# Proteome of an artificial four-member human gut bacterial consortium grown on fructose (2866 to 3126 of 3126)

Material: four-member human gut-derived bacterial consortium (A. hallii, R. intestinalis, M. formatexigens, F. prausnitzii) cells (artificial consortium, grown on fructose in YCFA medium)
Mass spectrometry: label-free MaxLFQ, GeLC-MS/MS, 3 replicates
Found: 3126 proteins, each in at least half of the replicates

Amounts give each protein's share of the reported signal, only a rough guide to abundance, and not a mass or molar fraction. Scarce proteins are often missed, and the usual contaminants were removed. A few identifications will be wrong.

id	description	matched species	amount (ppm)	found in
CS3B02G268900.1.cds1			10	3/3
CS4B02G047300.1			10	3/3
WP_015520549.1	cation-translocating P-type ATPase	Roseburia intestinalis	10	3/3
CS1D02G320300.1			10	3/3
WP_005934860.1	hypothetical protein	Faecalibacterium prausnitzii	10	2/3
WP_050762769.1	MATE family efflux transporter	Faecalibacterium prausnitzii	10	2/3
EET58824.1	hypothetical protein BRYFOR_09284	Marvinbryantia formatexigens	10	3/3
WP_096238916.1	serine--tRNA ligase	Anaerobutyricum hallii	10	2/3
WP_005930729.1	hypothetical protein	Faecalibacterium prausnitzii	10	2/3
WP_005930014.1	hypothetical protein	Faecalibacterium prausnitzii	10	3/3
WP_118591948.1	DNA polymerase III subunit alpha	Roseburia intestinalis	10	3/3
WP_006857733.1	ABC transporter ATP-binding protein	Roseburia intestinalis	10	3/3
CS6A02G357200.1			10	3/3
WP_006859002.1	23S rRNA (uracil(1939)-C(5))-methyltransferase RlmD	Roseburia intestinalis	9.9	2/3
WP_005930092.1	J domain-containing protein	Faecalibacterium prausnitzii	9.9	2/3
WP_006856054.1	DUF370 domain-containing protein	Roseburia intestinalis	9.8	2/3
EET59615.1	NlpC/P60 family protein	Marvinbryantia formatexigens	9.8	2/3
WP_005934859.1	hypothetical protein	Faecalibacterium prausnitzii	9.8	2/3
CS6B02G349300.1			9.7	2/3
WP_099357337.1	GNAT family N-acetyltransferase	Faecalibacterium prausnitzii	9.7	2/3
CS7A02G020500.1			9.6	2/3
WP_134523203.1	GTP-binding protein	Roseburia intestinalis	9.6	3/3
WP_099357271.1	restriction endonuclease subunit S	Faecalibacterium prausnitzii	9.6	2/3
WP_044999456.1	chromosome segregation protein SMC	Roseburia intestinalis	9.6	3/3
WP_006857880.1	glycogen debranching protein	Roseburia intestinalis	9.6	2/3
WP_044999466.1	glycosylase	Roseburia intestinalis	9.5	2/3
EET62827.1	glycosyl hydrolase family 3 N-terminal domain protein	Marvinbryantia formatexigens	9.5	3/3
WP_005934047.1	redox-active protein	Faecalibacterium prausnitzii	9.5	3/3
WP_006855944.1	methyl-accepting chemotaxis protein	Roseburia intestinalis	9.5	3/3
WP_006855577.1	DUF5110 domain-containing protein	Roseburia intestinalis	9.5	3/3
EET61454.1	carbamoyl-phosphate synthase, large subunit	Marvinbryantia formatexigens	9.4	3/3
EET58413.1	methionine--tRNA ligase	Marvinbryantia formatexigens	9.4	2/3
WP_006857230.1	23S rRNA (uracil(1939)-C(5))-methyltransferase RlmD	Roseburia intestinalis	9.3	2/3
EET58622.1	putative DNA gyrase, A subunit	Marvinbryantia formatexigens	9.3	3/3
WP_099357237.1	chromosome segregation protein SMC	Faecalibacterium prausnitzii	9.3	3/3
WP_005929511.1	hypothetical protein	Faecalibacterium prausnitzii	9.2	2/3
WP_096239388.1	carbamoyl-phosphate synthase large subunit	Anaerobutyricum hallii	9.2	3/3
WP_005932953.1	glycerol-3-phosphate 1-O-acyltransferase PlsY	Faecalibacterium prausnitzii	9.2	2/3
WP_005929653.1	histidinol-phosphate transaminase	Faecalibacterium prausnitzii	9.1	2/3
WP_134523358.1	hypothetical protein	Roseburia intestinalis	9.1	3/3
WP_006859168.1	EAL domain-containing protein	Roseburia intestinalis	9.1	3/3
EET59618.1	sortase B signal domain, QVPTGV class	Marvinbryantia formatexigens	9	3/3
EET58228.1	ABC transporter, ATP-binding protein	Marvinbryantia formatexigens	9	2/3
EET62910.1	hypothetical protein BRYFOR_05261	Marvinbryantia formatexigens	9	3/3
WP_099357335.1	type II toxin-antitoxin system RelE/ParE family toxin	Faecalibacterium prausnitzii	9	2/3
WP_005936193.1	amino acid ABC transporter permease	Faecalibacterium prausnitzii	9	2/3
WP_099357211.1	adenine deaminase	Faecalibacterium prausnitzii	9	2/3
EET59392.1	LPXTG-motif cell wall anchor domain protein	Marvinbryantia formatexigens	9	3/3
WP_005934460.1	sodium-dependent transporter	Faecalibacterium prausnitzii	9	2/3
CS3B02G087400.1			8.9	3/3
EET60969.1	hypothetical protein BRYFOR_07036	Marvinbryantia formatexigens	8.9	2/3
CS5A02G432100.1			8.9	3/3
WP_006856218.1	gamma carbonic anhydrase family protein	Roseburia intestinalis	8.9	3/3
WP_055195878.1	IS1634 family transposase	Roseburia intestinalis	8.9	2/3
WP_118589920.1	fibronectin type III domain-containing protein	Roseburia intestinalis	8.9	3/3
EET62960.1	hypothetical protein BRYFOR_05311	Marvinbryantia formatexigens	8.8	2/3
WP_006855631.1	response regulator	Roseburia intestinalis	8.8	2/3
CS4D02G248100.1			8.8	2/3
WP_006856058.1	CDP-diacylglycerol--glycerol-3-phosphate 3-phosphatidyltransferase	Roseburia intestinalis	8.7	2/3
EET61947.1	hypothetical protein BRYFOR_06141	Marvinbryantia formatexigens	8.7	3/3
WP_134523254.1	YhgE/Pip domain-containing protein	Roseburia intestinalis	8.6	2/3
EET61235.1	HflC protein	Marvinbryantia formatexigens	8.6	2/3
WP_006859372.1	ATP-binding protein	Roseburia intestinalis	8.6	2/3
WP_005929359.1	[cytidine(C)-cytidine(C)-adenosine (A)]-adding enzyme	Faecalibacterium prausnitzii	8.6	2/3
WP_006859677.1	hypothetical protein		8.6	2/3
CS1B02G248000.1			8.6	2/3
WP_006856737.1	glycosyltransferase	Roseburia intestinalis	8.5	2/3
CS5A02G256900.1.cds1			8.5	2/3
WP_096239413.1	DUF4366 domain-containing protein	Anaerobutyricum hallii	8.5	2/3
WP_015560429.1	hypothetical protein	Roseburia intestinalis	8.4	3/3
CS1A02G253400.1			8.4	2/3
WP_082210792.1	DNA repair protein RadA	Faecalibacterium prausnitzii	8.4	2/3
CS5A02G172700.1			8.2	2/3
WP_006858901.1	CBS domain-containing protein	Roseburia intestinalis	8.2	2/3
WP_021907586.1	Asp23/Gls24 family envelope stress response protein		8.1	2/3
WP_035394656.1	ATP-dependent DNA helicase	Faecalibacterium prausnitzii	8.1	2/3
WP_005928711.1	phosphoenolpyruvate--protein phosphotransferase	Faecalibacterium prausnitzii	8.1	2/3
WP_005934868.1	crossover junction endodeoxyribonuclease RuvC	Faecalibacterium prausnitzii	8.1	2/3
WP_006856284.1	transcription-repair coupling factor	Roseburia intestinalis	8.1	3/3
CS3A02G256400.2			8.1	3/3
WP_006857122.1	DEAD/DEAH box helicase family protein	Roseburia intestinalis	8	3/3
WP_006857143.1	Cof-type HAD-IIB family hydrolase	Roseburia intestinalis	8	2/3
WP_005929841.1	BREX-1 system phosphatase PglZ type A	Faecalibacterium prausnitzii	8	2/3
WP_005936626.1	PTS sugar transporter subunit IIB	Faecalibacterium prausnitzii	8	2/3
EET61446.1	ABC transporter, permease protein	Marvinbryantia formatexigens	8	2/3
CS2D02G573000.1			8	3/3
WP_096239205.1	sulfurtransferase TusA family protein		7.9	3/3
WP_134523387.1	HAD-IA family hydrolase	Roseburia intestinalis	7.9	3/3
WP_035394540.1	MarR family transcriptional regulator	Faecalibacterium prausnitzii	7.8	2/3
CS4B02G107100.1.cds1			7.8	2/3
WP_005930084.1	glycoside hydrolase family 2	Faecalibacterium prausnitzii	7.8	2/3
WP_005930187.1	cation transporter	Faecalibacterium prausnitzii	7.8	2/3
WP_006855797.1	DUF4981 domain-containing protein	Roseburia intestinalis	7.8	3/3
EET58507.1	arginine repressor	Marvinbryantia formatexigens	7.7	2/3
EET60992.1	glycosyl hydrolase family 3 N-terminal domain protein	Marvinbryantia formatexigens	7.6	2/3
CS3A02G085600.1			7.6	2/3
WP_005936598.1	AAA family ATPase	Faecalibacterium prausnitzii	7.6	2/3
WP_015521301.1	YlbF family regulator	Roseburia intestinalis	7.6	2/3
WP_006859131.1	50S ribosomal protein L31		7.6	2/3
EET59309.1	preprotein translocase, SecG subunit	Marvinbryantia formatexigens	7.5	2/3
EET58945.1	hypothetical protein BRYFOR_09051	Marvinbryantia formatexigens	7.5	2/3
WP_118596998.1	DNA translocase FtsK	Roseburia intestinalis	7.4	2/3
WP_134523330.1	AAA family ATPase	Roseburia intestinalis	7.4	3/3
WP_096239873.1	glutamine synthetase type III	Anaerobutyricum hallii	7.3	2/3
CS2A02G110500.1			7.2	2/3
CS5A02G036200.1			7.1	2/3
WP_096241213.1	DNA-directed RNA polymerase subunit beta'		7.1	3/3
CS2B02G181600.1			7.1	3/3
WP_099357175.1	sugar transferase	Faecalibacterium prausnitzii	7	2/3
CS3B02G185500.1.cds1			7	3/3
CS2A02G342100.1			6.9	2/3
CS7A02G560200.1			6.9	3/3
WP_005936657.1	DUF4869 domain-containing protein		6.9	2/3
CS5B02G434100.1			6.9	2/3
WP_005934849.1	anaerobic ribonucleoside-triphosphate reductase activating protein	Faecalibacterium prausnitzii	6.9	2/3
WP_006856651.1	glycosyltransferase	Roseburia intestinalis	6.9	2/3
WP_044998801.1	MMPL family transporter	Roseburia intestinalis	6.8	3/3
CS2A02G207900.1			6.7	2/3
WP_134523256.1	YhgE/Pip domain-containing protein	Roseburia intestinalis	6.7	2/3
EET62876.1	hypothetical protein BRYFOR_05227	Marvinbryantia formatexigens	6.7	2/3
WP_015561436.1	SsrA-binding protein SmpB	Roseburia intestinalis	6.7	2/3
EET62908.1	PT repeat protein	Marvinbryantia formatexigens	6.7	3/3
WP_006857766.1	beta-glucosidase	Roseburia intestinalis	6.7	3/3
WP_005932304.1	GntR family transcriptional regulator		6.6	3/3
CS5D02G145300.1.cds1			6.6	3/3
CSU02G032700.1			6.6	2/3
CS5A02G087200.1			6.6	2/3
WP_006855903.1	glucosyl transferase II	Roseburia intestinalis	6.6	3/3
WP_005930211.1	nucleoside deaminase	Faecalibacterium prausnitzii	6.6	2/3
WP_005933177.1	hypothetical protein	Faecalibacterium prausnitzii	6.5	2/3
CS7A02G362000.1			6.5	3/3
EET62080.1	thioredoxin	Marvinbryantia formatexigens	6.5	2/3
EET60271.1	putative phage tail component domain protein	Marvinbryantia formatexigens	6.5	2/3
CS2A02G145900.1			6.5	2/3
WP_005935624.1	SMC family ATPase	Faecalibacterium prausnitzii	6.5	3/3
WP_006858809.1	Dabb family protein	Roseburia intestinalis	6.4	2/3
WP_096240742.1	phosphoenolpyruvate--protein phosphotransferase	Anaerobutyricum hallii	6.4	2/3
CS6A02G282200.1			6.4	3/3
WP_005928946.1	DEAD/DEAH box helicase family protein	Faecalibacterium prausnitzii	6.4	2/3
WP_006856946.1	helicase-exonuclease AddAB subunit AddA	Roseburia intestinalis	6.3	3/3
EET62366.1	hypothetical protein BRYFOR_05399	Marvinbryantia formatexigens	6.3	2/3
WP_044999528.1	hypothetical protein	Roseburia intestinalis	6.3	3/3
WP_005934068.1	glycoside hydrolase family 2	Faecalibacterium prausnitzii	6.3	2/3
WP_044999445.1	chromosome segregation protein SMC	Roseburia intestinalis	6.2	3/3
CS1A02G165700.1			6.2	3/3
WP_005934384.1	DNA mismatch repair protein MutS	Faecalibacterium prausnitzii	6.2	2/3
WP_006858759.1	3-isopropylmalate dehydratase small subunit	Roseburia intestinalis	6.2	2/3
CS4A02G247300.1			6.1	3/3
CS5A02G434200.1			6.1	2/3
CS2A02G500400.2			6.1	2/3
EET58904.1	S4 domain protein	Marvinbryantia formatexigens	6	3/3
EET62906.1	efflux transporter, RND family, MFP subunit	Marvinbryantia formatexigens	5.9	2/3
EET59253.1	carbonate dehydratase	Marvinbryantia formatexigens	5.9	2/3
WP_096239395.1	heavy metal translocating P-type ATPase	Anaerobutyricum hallii	5.8	3/3
CS4B02G164800.2			5.7	3/3
CS3A02G263900.1			5.7	3/3
EET62387.1	DNA-binding helix-turn-helix protein	Marvinbryantia formatexigens	5.7	2/3
WP_096241307.1	glycogen/starch/alpha-glucan phosphorylase		5.6	2/3
WP_006856499.1	HAMP domain-containing histidine kinase	Roseburia intestinalis	5.6	3/3
CS3D02G167800.1			5.6	3/3
CS7A02G107400.1			5.6	3/3
EET59203.1	ATP-dependent chaperone protein ClpB	Marvinbryantia formatexigens	5.6	3/3
WP_006857308.1	hybrid sensor histidine kinase/response regulator	Roseburia intestinalis	5.5	3/3
CS3D02G053400.1			5.5	2/3
WP_005347562.1	DUF1667 domain-containing protein		5.5	2/3
WP_006858739.1	DNA topoisomerase III	Roseburia intestinalis	5.5	3/3
WP_005928738.1	winged helix-turn-helix transcriptional regulator	Faecalibacterium prausnitzii	5.4	2/3
EET61210.1	class II glutamine amidotransferase	Marvinbryantia formatexigens	5.4	3/3
CS7A02G489500.1			5.4	2/3
EET58758.1	Hsp90 protein	Marvinbryantia formatexigens	5.4	2/3
WP_096238979.1	hydroxymethylbilane synthase	Anaerobutyricum hallii	5.3	2/3
WP_006858061.1	YlxR family protein		5.3	2/3
CS1A02G285000.1			5.2	2/3
CS6A02G042600.1			5.2	3/3
EET58811.1	carbamoyl-phosphate synthase, large subunit	Marvinbryantia formatexigens	5.1	3/3
WP_006857469.1	hypothetical protein	Roseburia intestinalis	5	2/3
WP_099045443.1	DUF2953 domain-containing protein	Faecalibacterium prausnitzii	5	2/3
WP_006857669.1	cell division topological specificity factor MinE		4.9	2/3
WP_099357289.1	LuxR family transcriptional regulator	Faecalibacterium prausnitzii	4.9	2/3
WP_005932779.1	DUF951 domain-containing protein	Faecalibacterium prausnitzii	4.8	3/3
WP_005930240.1	N-domain protein, SNF2 family	Faecalibacterium prausnitzii	4.8	2/3
WP_005931356.1	ABC transporter ATP-binding protein	Faecalibacterium prausnitzii	4.8	2/3
WP_044999175.1	RNA-binding S4 domain-containing protein	Roseburia intestinalis	4.7	2/3
EET62093.1	shikimate kinase	Marvinbryantia formatexigens	4.7	2/3
WP_006856068.1	YgiQ family radical SAM protein	Roseburia intestinalis	4.7	2/3
WP_005930169.1	transcription-repair coupling factor	Faecalibacterium prausnitzii	4.7	2/3
WP_096240932.1	leucine--tRNA ligase		4.6	3/3
CS2A02G130600.1			4.6	3/3
CS7B02G350400.1			4.6	2/3
WP_021907262.1	dihydroxy-acid dehydratase		4.5	2/3
EET62448.1	hypothetical protein BRYFOR_05483	Marvinbryantia formatexigens	4.5	3/3
WP_044999379.1	MMPL family transporter	Roseburia intestinalis	4.5	3/3
WP_096239018.1	6-carboxytetrahydropterin synthase	Anaerobutyricum hallii	4.4	2/3
EET60724.1	hypothetical protein BRYFOR_07186	Marvinbryantia formatexigens	4.4	2/3
CS6B02G194600.1			4.4	2/3
WP_096239010.1	threonine--tRNA ligase	Anaerobutyricum hallii	4.4	2/3
CS6A02G158300.1			4.3	3/3
EET61272.1	glycosyl hydrolase family 3 N-terminal domain protein	Marvinbryantia formatexigens	4.3	2/3
CS4A02G363800.1			4.2	3/3
CS7A02G552400.1			4.2	2/3
WP_006856175.1	ABC transporter permease	Roseburia intestinalis	4.2	2/3
EET61116.1	hypothetical protein BRYFOR_06761	Marvinbryantia formatexigens	4.2	2/3
CS2B02G521700.1			4.2	3/3
CS6A02G105400.1			4.2	2/3
CS6A02G000400.1			4.1	3/3
WP_006858585.1	AAA family ATPase	Roseburia intestinalis	4.1	2/3
WP_035393724.1	DNA translocase FtsK	Faecalibacterium prausnitzii	4	2/3
WP_035393781.1	hypothetical protein	Faecalibacterium prausnitzii	4	2/3
CS3D02G325100.1			4	2/3
WP_006855901.1	hypothetical protein	Roseburia intestinalis	4	2/3
EET62330.1	hypothetical protein BRYFOR_05363	Marvinbryantia formatexigens	3.9	2/3
EET60600.1	putative excinuclease ABC, A subunit	Marvinbryantia formatexigens	3.9	2/3
CS1A02G045800.1			3.9	2/3
CS4A02G125000.1			3.8	2/3
EET59506.1	Tex-like protein N-terminal domain protein	Marvinbryantia formatexigens	3.8	2/3
CS3D02G149000.1			3.8	2/3
WP_035393239.1	ribonuclease P protein component	Faecalibacterium prausnitzii	3.8	2/3
WP_005934593.1	GNAT family N-acetyltransferase	Faecalibacterium prausnitzii	3.7	2/3
WP_005928455.1	DUF624 domain-containing protein	Faecalibacterium prausnitzii	3.6	2/3
WP_002593556.1	helix-turn-helix transcriptional regulator		3.6	2/3
CS6A02G133100.1			3.6	2/3
CS6A02G406500.1			3.5	2/3
EET58603.1	glycosyl hydrolase family 2, sugar binding domain protein	Marvinbryantia formatexigens	3.4	3/3
WP_005932362.1	peptidase	Faecalibacterium prausnitzii	3.4	2/3
CS3A02G391100.1			3.4	2/3
EET60062.1	penicillin-binding protein, transpeptidase domain protein	Marvinbryantia formatexigens	3.4	2/3
WP_006855576.1	alpha-glucosidase		3.4	2/3
WP_006857075.1	HAMP domain-containing histidine kinase	Roseburia intestinalis	3.3	3/3
CS3A02G431700.1.cds1			3.3	2/3
EET62781.1	glycosyl hydrolase, family 31	Marvinbryantia formatexigens	3.2	2/3
CS7A02G453100.1			3.1	2/3
WP_134523382.1	diguanylate cyclase	Roseburia intestinalis	3	2/3
WP_096240951.1	valine--tRNA ligase	Anaerobutyricum hallii	3	2/3
EET61285.1	peptidase M16 inactive domain protein, partial	Marvinbryantia formatexigens	3	2/3
WP_021907531.1	S-ribosylhomocysteine lyase	Anaerobutyricum hallii	3	2/3
CS2A02G467900.1			2.9	2/3
WP_006856514.1	esterase	Roseburia intestinalis	2.9	2/3
WP_021906354.1	glutamate synthase large subunit		2.9	2/3
WP_005934101.1	response regulator	Faecalibacterium prausnitzii	2.8	2/3
WP_096238879.1	lysine--tRNA ligase		2.7	2/3
WP_006857003.1	cytochrome c biogenesis protein	Roseburia intestinalis	2.7	2/3
EET59681.1	glycosyl hydrolase family 38 N-terminal domain protein	Marvinbryantia formatexigens	2.6	2/3
CS5B02G356300.1			2.5	3/3
WP_005932260.1	GTP-binding protein	Faecalibacterium prausnitzii	2.5	2/3
WP_005935321.1	MMPL family transporter	Faecalibacterium prausnitzii	2.4	2/3
WP_005934311.1	DNA polymerase III subunit alpha	Faecalibacterium prausnitzii	2.4	2/3
WP_006856783.1	TIGR02680 family protein	Roseburia intestinalis	2.3	2/3
WP_006857954.1	diguanylate cyclase	Roseburia intestinalis	2.3	2/3
WP_006856674.1	hypothetical protein	Roseburia intestinalis	2.2	2/3
WP_147585143.1	glutamate synthase large subunit	Faecalibacterium prausnitzii	2.2	2/3
WP_021907888.1	sodium-translocating pyrophosphatase		2.1	2/3
WP_134523396.1	ATP-dependent nuclease	Roseburia intestinalis	2	2/3
WP_035394986.1	DEAD/DEAH box helicase	Faecalibacterium prausnitzii	2	2/3
CS3B02G238800.1			2	2/3
WP_005936124.1	DEAD/DEAH box helicase	Faecalibacterium prausnitzii	1.8	2/3
WP_005929521.1	DEAD/DEAH box helicase family protein	Faecalibacterium prausnitzii	1.8	2/3
CS2B02G279600.1			1.7	2/3
WP_006857781.1	membrane protein	Roseburia intestinalis	1.5	2/3
WP_005933863.1	PolC-type DNA polymerase III	Faecalibacterium prausnitzii	1.5	2/3
WP_006856685.1	sugar transferase	Roseburia intestinalis	1.4	2/3
CS3A02G237100.1			0.79	2/3